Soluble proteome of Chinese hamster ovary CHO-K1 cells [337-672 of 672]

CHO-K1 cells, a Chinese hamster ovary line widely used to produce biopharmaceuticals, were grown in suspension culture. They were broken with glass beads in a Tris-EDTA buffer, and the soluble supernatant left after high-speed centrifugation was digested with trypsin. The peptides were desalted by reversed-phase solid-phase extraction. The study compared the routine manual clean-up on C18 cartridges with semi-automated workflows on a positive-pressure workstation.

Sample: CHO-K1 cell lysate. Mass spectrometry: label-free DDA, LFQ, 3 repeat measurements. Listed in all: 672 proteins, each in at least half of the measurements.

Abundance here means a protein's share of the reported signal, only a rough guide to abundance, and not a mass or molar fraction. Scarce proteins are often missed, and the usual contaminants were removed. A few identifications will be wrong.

337. I79_001963, Arginyl-tRNA synthetase, cytoplasmic	0.045%
338. H671_3g9582, Liver carboxylesterase 1-like protein	0.045%
339. I79_010394, Coatomer subunit gamma	0.045%
340. Psmd9, 26S proteasome non-ATPase regulatory subunit 9	0.045%
341. I79_005333, LanC-like protein 1	0.045%
342. DNPH1, 2-deoxynucleoside 5-phosphate N-hydrolase 1	0.045%
343. I79_016239, Exportin-5	0.045%
344. Farsa, Phenylalanyl-tRNA synthetase alpha chain	0.045%
345. I79_022109, Serpin B6	0.044%
346. I79_017328, Purine nucleoside phosphorylase	0.043%
347. I79_010564, Microtubule-associated protein 1B	0.043%
348. Eif4h, Eukaryotic translation initiation factor 4H	0.043%
349. I79_004830, Importin-9	0.042%
350. I79_011849, Drebrin-like protein	0.042%
351. H671_4g13415, Protein CDV3 homolog	0.041%
352. I79_021855, F-actin-capping protein subunit alpha-1	0.041%
353. I79_002810, Complement component 1 Q subcomponent-binding protein, mitochondrial	0.041%
354. H671_1g1349, RNA-binding protein 8A	0.041%
355. H671_3g8828, Drebrin-like protein	0.041%
356. I79_016939, Non-muscle caldesmon	0.04%
357. SRI, Sorcin	0.039%
358. G3bp2, Ras GTPase-activating protein-binding protein 2	0.039%
359. H671_1g3232, Ubiquitin carboxyl-terminal hydrolase 34-like protein	0.039%
360. I79_001697, Proteasome assembly chaperone 3	0.039%
361. H671_1g2329, Hydroxyacyl-coenzyme A dehydrogenase	0.039%
362. H671_1g1182, AP complex subunit beta	0.039%
363. I79_001795, ADP-sugar pyrophosphatase	0.039%
364. Ppp2r1b, Serine/threonine-protein phosphatase 2A 65 kDa regulatory subunit A beta isoform	0.039%
365. I79_006117, 40S ribosomal protein S2	0.038%
366. Apex1, DNA-(apurinic or apyrimidinic site) lyase	0.038%
367. Mcm6, DNA helicase	0.038%
368. Yars, Tyrosine--tRNA ligase	0.038%
369. Cops7a, COP9 signalosome complex subunit 7a	0.037%
370. H671_xg20290, Ubiquilin-2-like protein	0.037%
371. I79_002615, SAM domain and HD domain-containing protein 1	0.037%
372. H671_20914, Calpain small subunit 1-like protein	0.037%
373. Ide, Insulin-degrading enzyme	0.037%
374. Acaa2, Myosin-Vb	0.036%
375. Lrpap1, Alpha-2-macroglobulin receptor-associated protein	0.036%
376. I79_009701, Small nuclear ribonucleoprotein Sm D1	0.036%
377. Oxct1, Succinyl-CoA:3-ketoacid-coenzyme A transferase	0.036%
378. I79_017655, Coiled-coil-helix-coiled-coil-helix domain-containing protein 2, mitochondrial	0.036%
379. I79_016687, NAD(P)H dehydrogenase [quinone] 1	0.036%
380. Sf3a1, Splicing factor 3 subunit 1	0.036%
381. Snx1, Sorting nexin-1	0.035%
382. I79_011990, Peptidyl-prolyl cis-trans isomerase	0.035%
383. Hnrnpdl, Heterogeneous nuclear ribonucleoprotein D-like	0.035%
384. Aldh2, Acyl-CoA dehydrogenase family member 10	0.035%
385. H671_4g11813, Endoplasmic reticulum resident protein 29	0.035%
386. Vim, Vimentin	0.035%
387. I79_010250, V-type proton ATPase subunit G	0.035%
388. Sf3b3, Splicing factor 3B subunit 3	0.034%
389. I79_014532, Sushi, von Willebrand factor type A, EGF and pentraxin domain-containing protein 1	0.034%
390. Bzw2, Basic leucine zipper and W2 domain-containing protein 2	0.034%
391. H671_xg20086, Protein FAM49A-like protein	0.033%
392. H671_3g9653, UBX domain-containing protein 1	0.033%
393. Dhfr, Dihydrofolate reductase	0.033%
394. Ube2c, Ubiquitin-conjugating enzyme E2 C	0.033%
395. I79_007487, Charged multivesicular body protein 4b	0.032%
396. H671_4g12986, Putative ATP-dependent RNA helicase DDX6	0.032%
397. Pea15a, Astrocytic phosphoprotein PEA-15	0.032%
398. I79_022627, Exportin-1	0.032%
399. I79_003195, Phosphoglucomutase-1	0.031%
400. Tpm3, Tropomyosin alpha-3 chain	0.031%
401. I79_007024, Elongator complex protein 1	0.031%
402. I79_003765, Protein disulfide-isomerase A3	0.031%
403. Mesdc2, LDLR chaperone MESD	0.031%
404. I79_016730, Proteasome assembly chaperone 1	0.031%
405. Pmm2, Phosphomannomutase	0.031%
406. Anxa4, Annexin	0.03%
407. I79_008476, Thioredoxin domain-containing protein 5	0.03%
408. Impdh1, Inosine-5-monophosphate dehydrogenase	0.03%
409. Xpnpep1, Xaa-Pro aminopeptidase 1	0.03%
410. Psma4, Proteasome subunit alpha type	0.03%
411. I79_025923, Adenylate kinase 2, mitochondrial	0.029%
412. I79_000105, Centromere protein F	0.029%
413. Psmc5, 26S protease regulatory subunit 8	0.029%
414. Mvp, Major vault protein	0.029%
415. 2700060E02Rik, Putative UPF0568 protein	0.029%
416. I79_017646, Ribonucleoside-diphosphate reductase subunit M2	0.029%
417. I79_013326, Protein canopy-like 3	0.028%
418. I79_011418, Zyxin	0.028%
419. Pfkm, ATP-dependent 6-phosphofructokinase	0.028%
420. I79_020389, Spectrin alpha chain, brain	0.028%
421. I79_000908, Phosphoacetylglucosamine mutase	0.028%
422. I79_024743, 26S proteasome non-ATPase regulatory subunit 1	0.027%
423. I79_001065, 26S proteasome non-ATPase regulatory subunit 11	0.027%
424. I79_012981, BH3-interacting domain death agonist	0.027%
425. I79_024458, Pyridoxal kinase	0.027%
426. H671_4g12054, Acetyltransferase component of pyruvate dehydrogenase complex	0.027%
427. Gmps, GMP synthase [glutamine-hydrolyzing]-like protein	0.026%
428. Psme1, Proteasome activator complex subunit 1	0.026%
429. I79_006647, Mannose-1-phosphate guanyltransferase beta	0.026%
430. I79_012022, Peptidylprolyl isomerase	0.026%
431. I79_025790, Replication protein A 70 kDa DNA-binding subunit	0.026%
432. I79_003758, Huntingtin-interacting protein K	0.026%
433. I79_002145, Ribosomal L1 domain-containing protein 1	0.026%
434. Acaca, Acetyl-CoA carboxylase 1	0.026%
435. I79_017597, Barrier-to-autointegration factor	0.026%
436. I79_000735, Coatomer subunit beta	0.026%
437. I79_001511, Protein KIAA1967-like	0.026%
438. I79_008180, UPF0556 protein C19orf10-like	0.025%
439. H671_2g6290, Aflatoxin B1 aldehyde reductase member 2	0.025%
440. I79_021377, Ataxin-10	0.025%
441. H671_4g13027, Uridine 5-monophosphate synthase	0.025%
442. I79_013474, ATP synthase subunit beta	0.025%
443. I79_015376, Plectin	0.025%
444. H671_3g8958, Thioredoxin-dependent peroxide reductase	0.025%
445. I79_023269, Isoamyl acetate-hydrolyzing esterase 1-like	0.024%
446. I79_023350, Elongation factor 1-alpha 1	0.024%
447. Cs, Citrate synthase	0.024%
448. H671_7g18347, Glucagon receptor	0.024%
449. I79_000124, Tropomodulin-3	0.024%
450. I79_013434, Endoplasmic reticulum resident protein ERp44	0.024%
451. H671_4g11589, Density-regulated protein	0.024%
452. H671_3g10301, Periaxin	0.024%
453. Arcn1, Coatomer subunit delta	0.023%
454. I79_024727, THUMP domain-containing protein 1	0.023%
455. I79_024459, Cystatin-B	0.023%
456. I79_003540, N-acetyltransferase NAT13	0.023%
457. I79_010043, Leucyl-tRNA synthetase, cytoplasmic	0.023%
458. Fus, RNA-binding protein FUS	0.023%
459. I79_022469, Phosphoglucomutase-2	0.023%
460. I79_005762, Glutathione reductase, mitochondrial	0.023%
461. Magohb, Protein mago nashi-like	0.023%
462. Skiv2l2, Superkiller viralicidic activity 2-like 2	0.022%
463. PROSC, Pyridoxal phosphate homeostasis protein	0.022%
464. I79_019750, Peroxiredoxin-5, mitochondrial	0.022%
465. Psma6, Proteasome subunit alpha type	0.022%
466. Cul5, Cullin-5	0.022%
467. I79_001268, Histone acetyltransferase type B catalytic subunit	0.022%
468. Hist2h2ac, Histone H3	0.021%
469. H671_1g1151, Regulator of nonsense transcripts 1-like protein	0.021%
470. SUCLG2, Succinate--CoA ligase	0.021%
471. I79_017225, DNA helicase	0.021%
472. I79_017801, DNA-directed RNA polymerases I, II, and III subunit RPABC3	0.021%
473. Copa, Coatomer subunit alpha	0.021%
474. I79_022646, Succinate dehydrogenase [ubiquinone] flavoprotein subunit, mitochondrial	0.021%
475. H671_1g2311, Replication protein A 14 kDa subunit	0.021%
476. Huwe1, E3 ubiquitin-protein ligase	0.021%
477. Rnh1, Ribonuclease inhibitor	0.021%
478. I79_011286, Microtubule-associated protein	0.021%
479. Eif1a, Ribosomal protein S6 kinase alpha-3	0.02%
480. I79_009107, Protein dpy-30-like	0.02%
481. H671_21697, Alpha-actinin-1	0.02%
482. I79_009498, Protein phosphatase 1F	0.02%
483. Ptrf, Polymerase I and transcript release factor	0.02%
484. I79_002147, Eukaryotic peptide chain release factor GTP-binding subunit ERF3B	0.02%
485. Prep, Prolyl endopeptidase	0.02%
486. H671_xg20670, Histone deacetylase	0.019%
487. I79_008384, cAMP-dependent protein kinase catalytic subunit alpha	0.019%
488. I79_024822, Thyroid receptor-interacting protein 13	0.019%
489. Anxa11, Annexin	0.019%
490. Csde1, Cold shock domain-containing protein E1-like protein	0.019%
491. I79_011669, Mitochondrial import receptor subunit TOM34	0.019%
492. Lsm6, U6 snRNA-associated Sm-like protein LSm6	0.019%
493. Uba6, Ubiquitin-like modifier-activating enzyme 1-like protein	0.019%
494. Sars, Seryl-tRNA synthetase, cytoplasmic isoform 2	0.019%
495. Csnk2b-Ly6g5b, Casein kinase II subunit beta	0.019%
496. H671_4g11818, Twinfilin-1	0.019%
497. I79_004104, UDP-glucose:glycoprotein glucosyltransferase 1	0.019%
498. Ugp2, UTP--glucose-1-phosphate uridylyltransferase	0.018%
499. Galk1, Galactokinase	0.018%
500. Q4F888, Tubulin beta chain	0.018%
501. Crk, Proto-oncogene C-crk	0.018%
502. H671_2g5605, Brain acid soluble protein 1	0.018%
503. I79_001573, Asparaginyl-tRNA synthetase, cytoplasmic	0.018%
504. I79_021281, von Willebrand factor A domain-containing protein 5A	0.018%
505. I79_018226, Tubulin-specific chaperone D	0.018%
506. I79_015588, LIM domain and actin-binding protein 1	0.018%
507. I79_006182, Glutaredoxin-1	0.017%
508. Pcyt2, Ethanolamine-phosphatecytidylyltransferase-like protein	0.017%
509. I79_013245, Lipase	0.017%
510. H671_2g6353, Alpha-aminoadipic semialdehyde dehydrogenase-like protein	0.017%
511. Tes, Testin	0.017%
512. H671_1g3499, Lamina-associated polypeptide 2, isoforms beta/delta/epsilon/gamma	0.017%
513. Clta, Clathrin light chain	0.017%
514. I79_017410, Sulfated glycoprotein 1	0.017%
515. I79_024438, Glutathione S-transferase omega-1	0.017%
516. I79_011700, ATP-citrate synthase	0.017%
517. I79_011104, C-terminal-binding protein 1	0.017%
518. H671_1g2778, Valyl-tRNA synthetase-like protein	0.017%
519. I79_006290, Sialic acid synthase	0.017%
520. I79_022697, Protein unc-45-like A	0.017%
521. I79_016254, Malignant T cell amplified sequence 1	0.017%
522. I79_014624, Aldehyde oxidase	0.017%
523. Cars, Cysteinyl-tRNA synthetase, cytoplasmic	0.017%
524. I79_015192, Methionyl-tRNA synthetase, cytoplasmic	0.017%
525. Fubp3, Far upstream element-binding protein 3	0.017%
526. I79_023538, Bifunctional ATP-dependent dihydroxyacetone kinase/FAD-AMP lyase (Cyclizing)	0.016%
527. Sgta, Small glutamine-rich tetratricopeptide repeat-containing protein alpha	0.016%
528. CIAPIN1, Anamorsin	0.016%
529. I79_007657, Heme-binding protein 1	0.016%
530. I79_021090, Phenylalanyl-tRNA synthetase beta chain	0.016%
531. I79_001919, Non-specific lipid-transfer protein	0.016%
532. Kpna2, Importin subunit alpha	0.016%
533. Gfpt2, Glucosamine--fructose-6-phosphate aminotransferase [isomerizing] 2-like protein	0.015%
534. Hgs, Hepatocyte growth factor-regulated tyrosine kinase substrate	0.015%
535. H671_3g9974, Deoxyhypusine synthase	0.015%
536. I79_024146, Cytosolic acyl coenzyme A thioester hydrolase	0.015%
537. Ncbp1, Nuclear cap-binding protein subunit 1-like protein	0.015%
538. I79_013464, 182 kDa tankyrase-1-binding protein	0.015%
539. H671_2g5662, Long-chain specific acyl-CoA dehydrogenase	0.015%
540. Rexo2, Oligoribonuclease, mitochondrial	0.015%
541. I79_001362, Putative fructose-2,6-bisphosphatase TIGAR	0.015%
542. Dynlrb1, Microtubule-associated proteins 1A/1B light chain 3A	0.015%
543. I79_010204, Signal recognition particle 14 kDa protein	0.015%
544. I79_009418, Dihydrolipoamide acetyltransferase component of pyruvate dehydrogenase complex	0.015%
545. I79_018864, Mitotic checkpoint protein BUB3	0.015%
546. PAICS, Phosphoribosylaminoimidazole carboxylase/phosphoribosylaminoimidazole succinocarboxamide synthetase	0.015%
547. I79_023011, Sjoegren syndrome/scleroderma autoantigen 1	0.015%
548. I79_021242, 60S ribosomal protein L10	0.014%
549. I79_022957, BRCA2 and CDKN1A-interacting protein	0.014%
550. Nudt21, Cleavage and polyadenylation specificity factor subunit 5-like protein	0.014%
551. H671_1g3061, BolA-like protein 1	0.014%
552. H671_3g9583, Liver carboxylesterase 1-like protein	0.014%
553. Nudcd3, NudC domain-containing protein 3	0.014%
554. I79_009344, ATP-dependent RNA helicase DDX1	0.014%
555. Tnpo3, Transportin-3	0.013%
556. I79_023452, COP9 signalosome complex subunit 8	0.013%
557. I79_023514, Oxysterol-binding protein	0.013%
558. H671_21466, Echinoderm microtubule-associated protein-like 1-like protein	0.013%
559. I79_009559, Eukaryotic translation initiation factor 2A	0.013%
560. I79_016312, Protein phosphatase 1 regulatory subunit 12A	0.013%
561. I79_023361, Sulfurtransferase	0.013%
562. Fnta, Protein farnesyltransferase/geranylgeranyltransferase type-1 subunit alpha	0.013%
563. CHO-CR, Carbonyl reductase	0.013%
564. Btf3l4, Transcription factor BTF3	0.013%
565. I79_002967, Putative E3 ubiquitin-protein ligase HECTD3	0.012%
566. H671_1g1915, 2-hydroxyacyl-CoA lyase 1	0.012%
567. I79_021203, Cysteine-rich with EGF-like domain protein 2	0.012%
568. Cops5, COP9 signalosome complex subunit 5	0.012%
569. H671_8g19567, Bifunctional methylenetetrahydrofolate dehydrogenase/cyclohydrolase	0.012%
570. Cope, Coatomer subunit epsilon	0.012%
571. mKIAA1101, Serine/threonine-protein kinase OSR1	0.012%
572. I79_006477, Peroxisomal biogenesis factor 19	0.012%
573. Klc2, Kinesin light chain 2	0.012%
574. I79_023832, Leucine-rich repeat flightless-interacting protein 1	0.012%
575. Gsn, Gelsolin	0.011%
576. I79_005446, Histidine triad nucleotide-binding protein 1	0.011%
577. I79_013696, Coronin	0.011%
578. H671_3g11285, Nucleolar protein 3	0.011%
579. H671_5g15172, Perilipin	0.011%
580. Ogdh, 2-oxoglutarate dehydrogenase	0.011%
581. I79_008542, Importin-4	0.011%
582. I79_008479, Eukaryotic translation elongation factor 1 epsilon-1	0.011%
583. I79_013736, Thioredoxin domain-containing protein 17	0.011%
584. I79_018572, Ran GTPase-activating protein 1	0.011%
585. Sec23ip, SEC23-interacting protein	0.01%
586. Ube2m, NEDD8-conjugating enzyme Ubc12-like protein	0.01%
587. H671_1g3110, Cell growth-regulating nucleolar protein	0.01%
588. I79_016255, Cullin-4B	0.0099%
589. Usp9x, Putative ubiquitin carboxyl-terminal hydrolase FAF-X	0.0099%
590. ADI1, 1,2-dihydroxy-3-keto-5-methylthiopentene dioxygenase	0.0097%
591. I79_018423, Craniofacial development protein 1	0.0094%
592. I79_010472, Nuclear pore complex protein Nup93	0.0093%
593. I79_001340, Serine/threonine-protein kinase WNK2	0.0092%
594. Rps27, 40S ribosomal protein S27	0.009%
595. Atp6v1f, V-type proton ATPase subunit F	0.009%
596. H671_4g12806, Coproporphyrinogen-III oxidase	0.009%
597. Ap1g1, Uncharacterized protein	0.0087%
598. I79_020028, Sulfiredoxin	0.0087%
599. Aacs, SUR5	0.0086%
600. Rheb, GTP-binding protein Rheb	0.0086%
601. I79_001893, Nardilysin	0.0085%
602. Ewsr1, Uncharacterized protein	0.0083%
603. Atxn2l, Ataxin-2-like protein	0.0082%
604. Vps26a, Vacuolar protein sorting-associated protein 26A	0.0081%
605. H671_2g5534, Dynein light chain Tctex-type 1-like protein	0.0081%
606. Rbmx, Heterogeneous nuclear ribonucleoprotein G	0.0081%
607. H671_3g10210, Nucleolar and coiled-body phosphoprotein 1-like isoform 1	0.008%
608. Baiap2, Brain-specific angiogenesis inhibitor 1-associated protein 2	0.0078%
609. I79_024753, 26S proteasome non-ATPase regulatory subunit 3	0.0077%
610. I79_011363, High mobility group protein B2	0.0076%
611. CASP, Caspase 3	0.0076%
612. I79_020210, Copine-3	0.0076%
613. H671_3g10298, L-asparaginase-like protein	0.0075%
614. Dcxr, L-xylulose reductase	0.0073%
615. Tial1, Nucleolysin TIAR	0.0073%
616. I79_012984, V-type proton ATPase subunit E 1	0.0073%
617. I79_020190, General vesicular transport factor p115	0.007%
618. I79_023362, Sulfurtransferase	0.0069%
619. I79_025440, Cathepsin L1	0.0068%
620. Ddx19b, ATP-dependent RNA helicase DDX19A	0.0067%
621. I79_001389, Condensin complex subunit 1	0.0066%
622. I79_006911, Alpha-taxilin	0.0066%
623. I79_022432, Serine/arginine repetitive matrix protein 2	0.0065%
624. I79_000282, Heat shock factor-binding protein 1	0.0064%
625. Vta1, Vacuolar protein sorting-associated protein VTA1-like	0.0063%
626. Get3, ATPase Asna1	0.0063%
627. Fubp1, Far upstream element-binding protein 1	0.0062%
628. I79_022696, HD domain-containing protein 3	0.0062%
629. Raly, RNA-binding protein Raly-like protein	0.006%
630. Ptpn11, Tyrosine-protein phosphatase non-receptor type 11	0.0059%
631. Fhl3, Four and a half LIM domains protein 3	0.0056%
632. Edc4, Enhancer of mRNA-decapping protein 4	0.0055%
633. Slk, STE20-like serine/threonine-protein kinase	0.0055%
634. ENOPH1, Enolase-phosphatase E1	0.0054%
635. I79_024625, Caspase-7	0.0053%
636. I79_001394, Putative ribosomal RNA methyltransferase NOP2	0.005%
637. Eif5b, Eukaryotic translation initiation factor 5B	0.0049%
638. Uap1l1, UDP-N-acetylhexosamine pyrophosphorylase-like protein 1	0.0048%
639. I79_005970, HIV Tat-specific factor 1-like	0.0048%
640. Ddx21, Nucleolar RNA helicase 2	0.0047%
641. I79_012300, Acyl-coenzyme A thioesterase 2, mitochondrial	0.0046%
642. I79_019945, GTPase-activating protein and VPS9 domain-containing protein 1	0.0046%
643. I79_001156, Monofunctional C1-tetrahydrofolate synthase, mitochondrial	0.0046%
644. Gnpda1, Glucosamine-6-phosphate isomerase	0.0046%
645. H671_1g1898, Profilin	0.0045%
646. Ddx39, ATP-dependent RNA helicase DDX39	0.0043%
647. I79_012784, Tubulin-folding cofactor B	0.0042%
648. Ythdf1, YTH domain family protein 1	0.0041%
649. H671_xg20760, Rab GDP dissociation inhibitor	0.0041%
650. I79_023037, Protein CTLA-2-beta	0.0041%
651. H671_6g15493, Zinc finger CCCH domain-containing protein 15	0.004%
652. Klc1, Kinesin light chain 1 isoform 1	0.0039%
653. Pck2, Phosphoenolpyruvate carboxykinase	0.0038%
654. Nudcd2, NudC domain-containing protein 2	0.0038%
655. I79_011612, Glycylpeptide N-tetradecanoyltransferase 1	0.0037%
656. Fdx1, Adrenodoxin	0.0037%
657. I79_012888, E3 ubiquitin-protein ligase KCMF1	0.0036%
658. Srpk1, Serine/threonine-protein kinase SRPK1-like protein	0.0036%
659. I79_008229, Cdc42-interacting protein 4	0.0036%
660. I79_020038, E3 ubiquitin-protein ligase UBR4	0.0035%
661. I79_009555, Glutamine synthetase	0.0029%
662. I79_003770, Microtubule-associated protein 1A	0.0029%
663. Naa25, N-alpha-acetyltransferase 25, NatB auxiliary subunit	0.0024%
664. Cep170, Centrosomal protein of 170 kDa	0.002%
665. Gigyf2, PERQ amino acid-rich with GYF domain-containing protein 2	0.0019%
666. I79_005807, Cytoplasmic dynein 1 light intermediate chain 2	0.0017%
667. Nckap1, Nck-associated protein 1	0.0015%
668. I79_012537, Protein bicaudal D-like 2	0.0011%
669. Stub1, STIP1-likey and U box-containing protein 1	0.001%
670. I79_007522, Cysteine desulfurase, mitochondrial	0.00064%
671. I79_021853, Pre-mRNA-processing factor 40-like A	0.00036%
672. I79_015147, Trinucleotide repeat-containing gene 6B protein	0.0002%